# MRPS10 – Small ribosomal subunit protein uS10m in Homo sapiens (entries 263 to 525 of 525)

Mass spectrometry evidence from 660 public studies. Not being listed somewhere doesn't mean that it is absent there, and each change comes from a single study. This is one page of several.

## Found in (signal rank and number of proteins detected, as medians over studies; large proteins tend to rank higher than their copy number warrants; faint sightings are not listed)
HFFF-TERT fibroblasts (Homo sapiens with Human betaherpesvirus 5): no. 3600 of 7800 (1 study)
A375 cells: no. 3300 of 6500 (8 studies, middle half 2800 to 4100)
143B cells: no. 2800 of 4500 (1 study)
NALM-6 cells: no. 3800 of 8100 (1 study)
soleus muscle: no. 3200 of 5800 (1 study)
TEX cells: no. 3400 of 6800 (1 study)
iPSC-derived myoblasts: no. 3200 of 5700 (1 study)
cancer cell lines: no. 3500 of 6900 (2 studies)
OVCAR-8 cells: no. 3300 of 6300 (2 studies, 3000 to 3700)
retinal pigment epithelium: no. 3500 of 7100 (1 study)
A549 cells (Homo sapiens with Influenza B virus): no. 3100 of 5300 (1 study)
IMR-90 cells: no. 3700 of 7500 (1 study)
TT cells: no. 3800 of 8100 (1 study)
MV4-11 cells: no. 3600 of 7000 (4 studies, 2300 to 4600)
peripheral blood leukemia cells: no. 3200 of 5700 (2 studies, 3200 to 3300)
urothelial cells (Homo sapiens with BK polyomavirus): no. 3700 of 7500 (1 study)
kidney organoids: no. 2800 of 4200 (1 study)
HaCaT cells (Homo sapiens with Human alphaherpesvirus 1): no. 3300 of 5800 (1 study)
EA.hy926 cells: no. 3800 of 7900 (2 studies, 2900 to 4800)
RS4;11 cells: no. 3300 of 5800 (1 study)
HPAF-II cells: no. 3000 of 4900 (1 study)
diffuse intrinsic pontine glioma cells: no. 2800 of 4100 (1 study)
Ishikawa cells: no. 3500 of 6800 (1 study)
KG-1a cells: no. 3300 of 6000 (1 study)
ERα-CALUX cells: no. 3000 of 4700 (1 study)
PLB-985 cells: no. 3300 of 5900 (1 study)
SNU-C5 cells: no. 3900 of 8000 (1 study)
hepatic stellate cells: no. 3500 of 6400 (1 study)
Caco-2 cells (Homo sapiens with Severe acute respiratory syndrome coronavirus 2): no. 3100 of 5100 (4 studies, 2600 to 3300)
A2780 cells: no. 3800 of 7600 (2 studies, 2400 to 5200)
SNU-C5 cells (Homo sapiens with Escherichia coli): no. 4100 of 9100 (1 study)
SK-N-BE(2) cells: no. 3500 of 6600 (2 studies, 3000 to 4000)
HEL92.1.7 cells: no. 3300 of 5800 (1 study)
DKFZ-BT40 cells: no. 3300 of 5600 (1 study)
lung adenocarcinoma cells: no. 3700 of 7100 (2 studies, 2400 to 5000)
MFM223 and MDA-MB-231 cells: no. 3600 of 6900 (1 study)
rectal cancer: no. 2800 of 4000 (1 study)
trophectoderm-like cells: no. 4100 of 8600 (1 study)
urothelial cells: no. 3800 of 7500 (1 study)
A549 cells (Homo sapiens with Simian adenovirus Y25 with Severe acute respiratory syndrome coronavirus 2): no. 3500 of 6400 (1 study)
OECM-1 cells: no. 3600 of 6700 (1 study)
intracellular in epithelial cells (Pseudomonas aeruginosa with Homo sapiens): no. 2800 of 4200 (1 study)
renal proximal tubular epithelial cells (Homo sapiens with BK polyomavirus): no. 3800 of 7500 (1 study)
Caco-2 cells: no. 3400 of 6000 (4 studies, 2500 to 4000)
N/TERT keratinocytes: no. 3000 of 4700 (1 study)
BT-20 cells: no. 4000 of 8100 (1 study)
patient-derived tumoroids: no. 3600 of 6600 (1 study)
renal proximal tubular epithelial cells: no. 3800 of 7500 (1 study)
DKFZ-BT66 cells: no. 3300 of 5700 (1 study)
heart: no. 2900 of 4200 (1 study)
GSC456 glioblastoma stem cells: no. 3700 of 7000 (1 study)
low-grade serous ovarian carcinoma cell lines: no. 3300 of 5500 (1 study)
SIG-M5 cells: no. 3400 of 5800 (1 study)
Hs 578T cells: no. 3300 of 5600 (2 studies, 3100 to 3500)
WaGa cells (Homo sapiens with Merkel cell polyomavirus): no. 2900 of 4200 (1 study)
HMy2.C1R cells: no. 3900 of 7700 (1 study)
MDA-MB-468 cells: no. 3600 of 6700 (3 studies, 2500 to 4300)
endothelial cells: no. 2900 of 4300 (1 study)
SK-N-BE(2) cells (Homo sapiens with Human alphaherpesvirus 3): no. 3300 of 5600 (1 study)
SK-OV-3 cells: no. 3200 of 4800 (1 study)
MelJuSo cells: no. 3700 of 6700 (1 study)
liver: no. 3300 of 5300 (5 studies, 2500 to 4600)
A-498 cells: no. 3900 of 7400 (1 study)
bone marrow mesenchymal stromal cells: no. 3500 of 5800 (1 study)
liver spheroids: no. 3500 of 5900 (1 study)
prefrontal cortex: no. 4200 of 8500 (1 study)
HFF-1 cells: no. 3900 of 7200 (2 studies, 3600 to 4100)
1BR3-hTERT cells: no. 3900 of 7400 (1 study)
ML-2 cells: no. 3500 of 5800 (1 study)
MAST109 cells: no. 4300 of 8700 (1 study)
pancreatic islets: no. 3800 of 6900 (1 study)
mesenchymal stem cells: no. 3700 of 6300 (1 study)
UT-7 cells: no. 3500 of 5900 (1 study)
ovarian tumor: no. 4000 of 7300 (3 studies, 3900 to 4200)
SET-2 cells: no. 3600 of 5900 (1 study)
iPSC-derived neural cells: no. 4200 of 8300 (1 study)
synovial fibroblasts: no. 3600 of 6000 (1 study)
NCI-H292 cells: no. 3600 of 6000 (1 study)
exocrine pancreas: no. 3800 of 6700 (1 study)
H1299 cells: no. 4000 of 7500 (2 studies, 4000 to 4100)
Kasumi-1 cells: no. 3600 of 5900 (1 study)
intestinal epithelial cell monolayers: no. 3500 of 5500 (1 study)
Huh7 cells (Homo sapiens with SARS coronavirus): no. 3800 of 6500 (1 study)
MOLT-4 cells: no. 3700 of 6100 (1 study)
ARPE-19 cells: no. 4300 of 8300 (1 study)
cerebral organoids: no. 4000 of 7200 (4 studies, 3200 to 4300)
dermal lymphatic endothelial cells: no. 3200 of 4600 (1 study)
K029A cells: no. 3800 of 6300 (1 study)
PNT1A cells: no. 3500 of 5300 (1 study)
breast tumor: no. 3300 of 4900 (3 studies, 1100 to 3900)
HFF-1 cells (Homo sapiens with Human betaherpesvirus 5): no. 3400 of 5100 (1 study)
cervical squamous cell carcinoma cells: no. 3800 of 6300 (1 study)
BLM cells: no. 4200 of 7700 (1 study)
MRC-5 cells (Homo sapiens with Simian adenovirus Y25 with Severe acute respiratory syndrome coronavirus 2): no. 3700 of 5900 (1 study)
MRC-5 cells: no. 3700 of 5900 (1 study)
OCI-AML3 cells: no. 3400 of 5100 (2 studies, 2700 to 4200)
U-937 cells: no. 3900 of 6500 (2 studies, 3100 to 4700)
giant cell tumor of bone cells: no. 4100 of 7000 (1 study)
lung: no. 4800 of 9800 (2 studies, 3500 to 6100)
BT-549 cells: no. 4100 of 7200 (2 studies, 3400 to 4900)
astrocytes (Homo sapiens with Human immunodeficiency virus 1 with Severe acute respiratory syndrome coronavirus 2): no. 3600 of 5600 (1 study)
kidney cortex: no. 3800 of 6200 (1 study)
bronchial epithelial cells (Homo sapiens with Severe acute respiratory syndrome-related coronavirus): no. 3600 of 5400 (1 study)
monocyte-derived macrophages: no. 3800 of 5900 (3 studies, 1600 to 4000)
LM2 cells: no. 4200 of 7400 (1 study)
naive T cells: no. 3700 of 5400 (1 study)
bronchial epithelial cells (Homo sapiens with Severe acute respiratory syndrome coronavirus 2): no. 3700 of 5400 (1 study)
astrocytes (Homo sapiens with Severe acute respiratory syndrome coronavirus 2): no. 3800 of 5600 (1 study)
JeKo-1 cells: no. 3700 of 5500 (1 study)
SKM-1 cells: no. 3900 of 6000 (1 study)
placenta barrier model: no. 4300 of 7000 (1 study)
osteosarcoma cells: no. 4300 of 7100 (1 study)
tumor: no. 4100 of 6200 (1 study)
bronchial epithelial cells: no. 3800 of 5500 (1 study)
astrocytes: no. 3800 of 5600 (1 study)
hTERT RPE-1 cells: no. 4600 of 7800 (2 studies, 4000 to 5100)
luminal progenitor cells: no. 3900 of 5800 (1 study)
bone marrow mesenchymal stem cells: no. 4400 of 7100 (1 study)
pancreatic neuroendocrine neoplasm: no. 4300 of 7000 (1 study)
pericytes: no. 4200 of 6500 (1 study)
intestinal organoid monolayers (Homo sapiens with microbial community): no. 4200 of 6300 (1 study)
OV81.2 cells: no. 4400 of 7200 (1 study)
fibroblasts (Homo sapiens with Murine respirovirus): no. 4500 of 7300 (1 study)
SK-MEL-2 cells: no. 4300 of 6600 (1 study)
iPSC-derived astrocytes (Homo sapiens with JC polyomavirus): no. 4600 of 7600 (1 study)
MM6 cells: no. 4100 of 5900 (1 study)
head and neck squamous cell carcinoma tumor: no. 5100 of 9200 (1 study)
NCI-H1975 cells: no. 4800 of 7900 (1 study)
ovarian clear cell carcinoma cells: no. 4200 of 6100 (1 study)
PEO1 cells: no. 4300 of 6300 (1 study)
white matter: no. 4500 of 6900 (1 study)
CD8+ CAR-T cells: no. 4300 of 6400 (1 study)
iPSC-derived retinal pigment epithelium: no. 4700 of 7600 (1 study)
iPSC-derived neuronal cells: no. 4700 of 7600 (1 study)
SK-MEL-147 cells: no. 4900 of 8000 (1 study)
embryoid bodies: no. 4700 of 7200 (1 study)
cholangiocytes: no. 4800 of 7500 (1 study)
foreskin fibroblasts: no. 4700 of 7200 (1 study)
kidney tubular epithelial cells: no. 5400 of 9200 (1 study)
melanoma: no. 5000 of 7300 (1 study)
pancreatic tumor: no. 5400 of 8200 (2 studies, 5100 to 5800)
iPSC-derived macrophages: no. 6000 of 9100 (1 study)

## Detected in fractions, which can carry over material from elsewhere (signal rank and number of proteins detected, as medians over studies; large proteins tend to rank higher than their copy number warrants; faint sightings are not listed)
HEK293T cells, mitoribosomes: no. 120 of 580 (1 study)
K562 cells, mitochondria: no. 300 of 3100 (1 study)
HAP1 cells, mitochondria: no. 320 of 2700 (1 study)
K562 cells, mitochondria soluble fraction: no. 300 of 2200 (1 study)
HEK293T cells, mitochondria: no. 360 of 2800 (2 studies, 280 to 430)
U2OS cells, mitochondrial membranes: no. 460 of 3600 (1 study)
K562 cells, lysosomal insoluble fraction: no. 520 of 3600 (1 study)
U2OS cells, mitochondria-enriched membranes: no. 670 of 3900 (1 study)
HEK293 cells, mitochondria: no. 640 of 2800 (4 studies, 450 to 1300)
HCT116 cells, mitochondria: no. 780 of 2700 (1 study)
SH-SY5Y cells, mitochondria: no. 870 of 3000 (1 study)
RPE1 cells, chromatin: no. 1200 of 4600 (1 study)
K562 cells, lysosomes: no. 1100 of 3700 (1 study)
fibroblasts, organelles: no. 2000 of 6700 (1 study)
engineered vascular tissue, ECM-enriched extract (guanidine): no. 2200 of 7800 (1 study)

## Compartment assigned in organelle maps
mitochondrion: U2OS cells, Flp-In 293 cells, MRC-5 cells, fibroblasts, liver, HEK293 cells, SGBS adipocytes, iNeurons, A549 cells

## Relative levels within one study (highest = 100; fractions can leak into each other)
biliary tract cancer cell lines 100, esophagus cancer cell lines 57, bone cancer cell lines 56, upper aerodigestive tract cancer cell lines 55, down to kidney cancer cell lines 37
HL-60 cells 100, MOLM-13 cells 77, KG-1 cells 68, NB4 cells 64, down to Mono-Mac-6 cells 23
KYSE-270 cells 100, SU.86.86 cells 74, COR-L24 cells 33, TT cells 25
HepG2 cells 100, HuH-1 cells 83, PLC/PRF/5 cells 81, HuH-6 cells 75, down to Hep3B cells 35
A431 cells 100, MCF7 cells 96, BLM cells 83, K562 cells 82, down to LPS141 cells 36
HPAC cells 100, AsPC-1 cells 79, Panc 10.05 cells 58, MIA PaCa-2 cells 46, down to PANC-1 cells 36
HepG2 cells 100, PH5CM-LTb1 cells 84, HuH-1 cells 84, PLC/PRF/5 cells 81, down to Hep3B cells 35
fractions of MDA-MB-231 cells: motile vesicles 100, blebbisomes 67, large extracellular vesicles 39, small extracellular vesicles 3

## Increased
human 22Rv1 prostate cancer cells vs human RWPE-1 benign prostate epithelial cells; 22Rv1 prostate cancer cells vs benign RWPE-1 cells, both in MEM: 1.6x (n=3)
primary B cells isolated from human peripheral blood and cultured; EBV infection (4 days) vs uninfected: 1.9x (n=3)
primary B cells isolated from human peripheral blood and cultured; EBV infection (7 days) vs uninfected: 1.9x (n=3)
primary B cells isolated from human peripheral blood and cultured; EBV infection (14 days) vs uninfected: 1.9x (n=3)
primary B cells isolated from human peripheral blood and cultured; EBV infection (28 days) vs uninfected: 1.8x (n=3)
10-week cortical organoids differentiated from human induced pluripotent stem cells vs human induced pluripotent stem cells (UCLiOO017-A-1 line); cortical organoids (IDMA medium) vs undifferentiated iPSCs: 2.4x (n=3)
10-week cortical organoids differentiated from human induced pluripotent stem cells vs human induced pluripotent stem cells (UCLiOO017-A-1 line); cortical organoids (BrainPhys medium) vs undifferentiated iPSCs: 3.4x (n=3)
cultured human cells; FBL knockdown vs scrambled control, 96 h: 1.4x (n=3)
FACS-sorted erythroid cells from in vitro differentiation of human CD34+ hematopoietic stem and progenitor cells; orthochromatic stage vs polychromatophilic stage: 1.6x (n=4)
patient-derived GNS166 glioma stem cells cultured as adherent neural stem cell cultures; 5 µM FRB56 vs untreated: 1.8x (n=4)
human HEK293 cells; MFN2-FLAG re-expression vs MFN2 knockout: 1.7x (n=5)
human HFF-1 foreskin fibroblasts; HCMV infection (72 h) vs mock, in wild-type cells: 1.5x (n=4)
human HFF-1 foreskin fibroblasts; HCMV infection (72 h) vs mock, in ZAP knockout cells: 1.6x (n=4)
human HMC3 microglial cells; Torin2 (24 h) vs DMSO: 1.7x (n=3)
human NGN3-inducible iPSC-derived neurons (NGN3m line) differentiated in culture; day 5 vs day 3 of doxycycline-induced NGN3 differentiation: 1.6x (n=3)
human Ff-I01 iPSCs differentiated into hepatocyte-like cells in 2D culture; day 13 of differentiation vs day 0 iPSCs: 1.4x (n=3)
human Ff-I01 iPSCs differentiated into hepatocyte-like cells in 2D culture; day 17 of differentiation vs day 0 iPSCs: 2.2x (n=2)
human Jurkat T cells; activation for 18 h vs unstimulated: 1.7x (n=3)
human K562 chronic myeloid leukemia cells and their imatinib-resistant derivative ImR; imatinib-resistant ImR vs parental K562, both drug-free: 3x (n=4)
immortalized human KM155C25 skeletal muscle satellite cells; differentiation day 3 (72 h) vs proliferating myoblasts (day -1): 1.7x (n=3)
immortalized human KM155C25 skeletal muscle satellite cells; differentiation day 4 (96 h) vs proliferating myoblasts (day -1): 1.8x (n=3)
liver tissue from patients with hepatocellular carcinoma; hepatocellular carcinoma tumor vs adjacent non-tumor tissue: 1.9x (n=124)
immune cell-depleted cell pellets (tumor, hepatocyte and stromal cells) from liver tissue of patients with hepatocellular carcinoma; hepatocellular carcinoma tumor vs adjacent non-tumorous liver: 2.2x (n=29)
human LM3 hepatocellular carcinoma cells; MALAT1 knockdown vs negative control: quantified only in MALAT1 knockdown (n=3)
human LNCaP prostate cancer cells vs human RWPE-1 benign prostate epithelial cells; LNCaP prostate cancer cells vs benign RWPE-1 cells, both in MEM: 1.5x (n=3)
human MM.1S multiple myeloma cells; E14 (1 µM, 18 h) vs DMSO: 2.2x (n=4)
pancreatic cells differentiated in vitro from human embryonic stem cell line HUES8; day 59 duct-like organoids vs day 13 pancreatic progenitors: 1.4x (n=3)
human SH-SY5Y neuroblastoma cells; retinoic acid in 10% FBS for 6 days vs undifferentiated: 1.8x (n=3)
human SH-SY5Y neuroblastoma cells; retinoic acid then retinoic acid plus TPA in 3% FBS for 6 days vs undifferentiated: 1.8x (n=3)
human SH-SY5Y neuroblastoma cells; differentiation for 10 days vs undifferentiated, wild type: 1.5x (n=3)
human VL-17A cells (HepG2 derivative overexpressing alcohol dehydrogenase and CYP2E1); 100 mM ethanol for 48 h vs untreated: 1.7x (n=5)

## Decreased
differentiated polarized monolayers of human ARPE-19 cells; LPS (24 h) vs untreated: 1.7x (n=3)
human BxPC-3 pancreatic ductal adenocarcinoma cells; RS-35d (20 µM, 24 h) vs DMSO vehicle: quantified only in Control (n=3)
cultured human cancer cells; IMT1 (48 h) vs untreated: 2.3x (n=5)
cultured human cancer cells; IMT1 (96 h) vs untreated: 3.9x (n=5)
human DLD-1 colon cancer cells; 20 µM berberine vs DMSO control: 2.4x (n=3, technical repeats)
human DLD-1 colon cancer cells; 40 µM berberine vs DMSO control: 2.1x (n=3, technical repeats)
human HCT116 colorectal carcinoma cells; Melissa officinalis extract (375 µg/ml, 48 h) vs vehicle control: 1.3x (n=3)
mitochondria isolated from human HEK293 cells; GTPBP8 knockout vs wild type: 1.8x (n=3)
human HEK293 cells; MFN2 knockout vs wild type: 1.8x (n=5)
human HEK293 cells; COX6B1 knockout vs wild type: 2x (n=3)
human HEK293 cells; ATP5F1B knockout vs wild type: 1.8x (n=3)
human HEK cells with inducible His-tagged SPG7; doxycycline-induced SPG7 E409Q vs uninduced (DMSO): 1.6x (n=5)
human HL-60 clone 15 cells; sodium butyrate (0.5 mM, 5 days) vs undifferentiated: 1.8x (n=4)
human HT-1080 fibrosarcoma cells; elesclomol with CuCl2 vs vehicle (DMSO): 1.3x (n=3)
human HT-29 colorectal adenocarcinoma cells; 25 µM mitragynine (24 h) vs DMSO vehicle: 2.1x (n=5)
human HT-29 colorectal adenocarcinoma cells; 50 µM mitragynine (24 h) vs DMSO vehicle: 1.9x (n=5)
human imBMEP-A immortalized bone marrow erythroid progenitor cells; day 7 vs day 0 of differentiation: 2.8x (n=8)
human hiPSC-derived Ngn2-induced neurons vs human hiPSCs; Ngn2-induced neurons (18 days) vs hiPSCs: 1.7x (n=2)
H9 human embryonic stem cells differentiating into induced neurons by NGN2 induction; day 12 vs day 0 of neuronal differentiation: 1.3x (n=2)
human NGN3-inducible iPSC-derived neurons (NGN3m line) differentiated in culture; day 3 vs day 0 of doxycycline-induced NGN3 differentiation: 1.5x (n=3)
lysosomes isolated by Lyso-IP from human K562 CRISPRi cells (total lysosomal extract); MYLIP knockdown vs non-targeting control: 1.3x (n=3)
human MDA-MB-231 triple-negative breast cancer cells; TR-57 (150 nM, 48 h) vs DMSO vehicle: 2.8x (n=11)
human PaTu-8902 pancreatic cancer cells; 5 uM brequinar (24 h) vs DMSO: 1.4x (n=3)
human ReNcell neural stem cells differentiated into neurons; day 8 vs day 0 of neuronal induction, 2D culture: 1.5x (n=2)
human ReNcell neural stem cells differentiated into neurons; day 18 vs day 0 of neuronal induction, 2D culture: 1.4x (n=2)
human RPE1 cells arrested in G1 with palbociclib; palbociclib alone (enlarged) vs palbociclib plus Torin1 for 6 days: 1.4x (n=3)
in vitro differentiated human SGBS adipocytes; 10 µM TBBPA vs DMSO (8 days): 1.8x (n=4)

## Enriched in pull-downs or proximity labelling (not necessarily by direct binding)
anti-HA pull-downs from human A375 melanoma cells; HA-EDEM2 pull-down vs empty vector pull-down: 8.7x (n=3)
GFP pull-downs from chromatin-enriched fractions of human cells; GFP-ELOF1 pull-down vs GFP alone, untreated: quantified only in ELOF1 (n=4)
GFP pull-downs from chromatin-enriched fractions of human cells; GFP-ELOF1 pull-down vs GFP alone, after UV: quantified only in ELOF1 UV (n=4)
GFP pull-downs from chromatin-enriched fractions of human cells; mutant GFP-ELOF1 pull-down vs GFP alone, untreated: quantified only in ELOF1 mutant (n=4)
GFP pull-downs from chromatin-enriched fractions of human cells; mutant GFP-ELOF1 pull-down vs GFP alone, after UV: quantified only in ELOF1 mutant UV (n=4)
streptavidin pull-downs of biotinylated proteins from human cells expressing TurboID constructs; TurboID-KCNK3 pull-down vs YFP or empty-vector control: quantified only in TurboID-KCNK3 (n=4)
streptavidin pull-downs of biotinylated proteins from human cells with doxycycline-inducible TurboID fusions; RAF1-TurboID vs GFP-TurboID, both serum starved for 20 h: 5.3x (n=3)
streptavidin pull-downs of biotinylated proteins from human cells with doxycycline-inducible TurboID fusions; RAF1 K375M-TurboID vs GFP-TurboID, both in full medium: 4.7x (n=3)
streptavidin pull-downs of biotinylated proteins from human cells with doxycycline-inducible TurboID fusions; RAF1 K375M-TurboID vs GFP-TurboID, both serum starved for 20 h: 8.5x (n=3)
streptavidin pull-downs of biotinylated proteins from human cells with doxycycline-inducible TurboID fusions; RAF1 K375M-TurboID vs GFP-TurboID, both amino acid starved for 30 min: 4.3x (n=3); this study has 3 more such comparisons
streptavidin pull-downs from human cells expressing miniTurbo-OPTN-GFP; biotin labeling vs no biotin, both after bafilomycin A1 pretreatment: 47x (n=4)
anti-FLAG pull-downs from human DU145 cells; SpCas9-Flag pull-down vs negative control pull-down: 2.9x (n=3)
anti-RING1B pull-downs from human fibroblasts vs anti-IgG pull-downs from human fibroblasts; RING1B pull-down vs IgG control, cycling cells: 3.7x (n=3)
anti-RING1B pull-downs from human fibroblasts vs anti-IgG pull-downs from human fibroblasts; RING1B pull-down vs IgG control, quiescent cells: 3.4x (n=3)
streptavidin pull-downs from human HCT116 cells; ZC3H4-TurboID pull-down vs wild-type control pull-down: 5.5x (n=5)
anti-GFP pull-downs from human HCT116 cells; RPS3A-GFP pull-down vs untagged control: 2.7x (n=3)
biotinylated RNA oligonucleotide pull-downs from nuclear extract of human HEK293 cells; PTBP1 decoy oligonucleotide pull-down vs scrambled oligonucleotide pull-down: 6.7x (n=3)
proximity-labelled proteins in human Flp-In T-REx 293 UPF3B knockout cells; TurboID-UPF3B wild type vs TurboID control: quantified only in UPF3B wild type (n=3)
APEX proximity-labelling streptavidin pull-downs from human HEK293 cells expressing mu-opioid receptor; EYA4-APEX vs cytosolic APEX: 5.9x (n=3)
streptavidin pull-downs of biotinylated proteins from human HEK293 Flp-In T-REx cells expressing FLAG-TurboID constructs; RNPS1 C-terminal deletion-TurboID vs NLS-TurboID control: quantified only in RNPS1 DelC (n=4)
streptavidin pull-downs of biotinylated proteins from mitochondria of human HEK293 Flp-In T-REx cells expressing BirA* fusions; GTPBP8-BirA* vs mitochondrial targeting sequence-BirA* control: 3.2x (n=3)
Strep-Tactin pull-downs from human HEK293T cell lysate; H1.2 pull-down vs empty beads: 26x (n=3)
Strep-tag pull-downs from human HEK293T cell lysate with recombinant H1.2 bait vs Strep-tag pull-downs from human HEK293T cell lysate with no bait protein; H1.2 pull-down vs beads only: 75x (n=3)
Strep/FLAG-tag pull-downs from human HEK293T cells; LCA5 pull-down vs RAF1 control pull-down, in Cas9 control cells: 2.4x (n=4)
Strep/FLAG-tag pull-downs from human HEK293T cells; LCA5 pull-down vs RAF1 control pull-down, in TTC30B knockout cells: 2.6x (n=4)
Strep/FLAG-tag pull-downs from human HEK293T cells; LCA5 pull-down vs RAF1 control pull-down, in TTC30A/B double knockout cells: 3.5x (n=4)
anti-FLAG pull-downs from human HEK293T cells; Flag-YTHDC1 pull-down vs empty vector pull-down: 5.5x (n=3)
anti-HA pull-downs from human Huh7.5 hepatoma cells; HA-tagged IGF2BP2 pull-down vs empty-vector control pull-down, mock-infected: quantified only in IGF2BP2 mock (n=5)
anti-HA pull-downs from human Huh7.5 hepatoma cells; HA-tagged IGF2BP2 pull-down vs empty-vector control pull-down, Zika virus-infected: quantified only in IGF2BP2 ZIKV (n=5)
anti-FLAG pull-downs from human RCC4 cells; Flag-VHL pull-down vs control pull-down: quantified only in Flag-VHL (n=3)
anti-FLAG pull-downs from human U2OS cells overexpressing N-terminally FLAG-tagged constructs; FLAG-MRG15 wild type pull-down vs empty vector, no UV: 7.8x (n=2)

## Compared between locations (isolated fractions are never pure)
Homo sapiens; blood outgrowth endothelial cells vs umbilical vein endothelial cells, both untreated: 1.7x lower (n=3)
Homo sapiens CD4+ T cells; membrane/organelle fraction vs cytosol, resting cells: 3.3x higher (n=3)
Homo sapiens; HCT116 vs HCT15 cells, both with BSA vehicle: 1.8x higher (n=6)
Homo sapiens; HepG2 cells vs PH5CH hepatocytes: 1.7x higher (n=3)
extracellular vesicles from human MDA-MB-231 breast cancer cells; MoVes vs small EVs: 28x higher (n=3)
human neural stem cells; nucleus vs whole cell input: 1.8x lower (n=4)
human neural stem cells; nucleus vs cytosol: 1.8x lower (n=4)
Homo sapiens; skull vs pelvis: 1.7x lower (n=15)